# Sus scrofa DBT Dihydrolipoamide acetyltransferase component of pyruvate dehydrogenase complex [A0A286ZZ34]

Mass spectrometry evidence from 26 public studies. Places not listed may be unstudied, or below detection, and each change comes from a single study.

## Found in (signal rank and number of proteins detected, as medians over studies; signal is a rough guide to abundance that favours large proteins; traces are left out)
- left ventricle	rank 360 of 5000 (1 study)
- right ventricle	rank 400 of 5000 (1 study)
- left atrium	rank 540 of 5200 (1 study)
- right atrium	rank 630 of 5200 (1 study)
- cerebral cortex	rank 760 of 4600 (1 study)
- caudate nucleus	rank 810 of 5100 (1 study)
- heart	rank 620 of 2400 (1 study)
- heart	rank 490 of 1400 (1 study)
- liver	rank 870 of 3700 (2 studies, 700 to 1000)
- anterior pituitary cells	rank 1300 of 6400 (1 study)
- heart left ventricle	rank 830 of 2400 (2 studies, 780 to 880)
- kidney	rank 1000 of 3300 (1 study)
- pancreas	rank 1400 of 6500 (2 studies, 910 to 2000)
- granulosa cells	rank 1200 of 3700 (2 studies, 980 to 1400)
- pancreatic ductal organoids	rank 2200 of 8300 (1 study)
- glomerulus	rank 910 of 1400 (1 study)
- longissimus dorsi muscle	rank 1800 of 5100 (1 study)
- vocal fold	rank 1000 of 1600 (1 study)
- lung	rank 2200 of 4600 (1 study)
- cecum	rank 2000 of 3500 (1 study)
- peripheral blood mononuclear cells	rank 1900 of 2800 (1 study)
- lung	rank 3000 of 6100 (1 study)
- ileum	rank 2200 of 3300 (1 study)
- jejunum	rank 2400 of 3500 (1 study)
- endometrium	rank 3500 of 5100 (1 study)

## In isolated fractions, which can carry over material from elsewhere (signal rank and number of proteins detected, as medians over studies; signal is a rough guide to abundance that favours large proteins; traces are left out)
- liver, microsomes	rank 59 of 1600 (1 study)
- liver, microsomes	rank 530 of 1800 (1 study)

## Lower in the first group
- longissimus dorsi muscle of large-body Lijiang pigs | 6 months vs 0 months old, large-body Lijiang pigs | 1.6× (n=3)
- longissimus dorsi muscle of small-body Lijiang pigs | 6 months vs 0 months old, small-body Lijiang pigs | 2.3× (n=3)
- skeletal muscle (tibialis cranialis) of 3.5-month-old pigs | Duchenne muscular dystrophy model (DMD exon 52 deletion) vs wild type | 1.8× (n=3)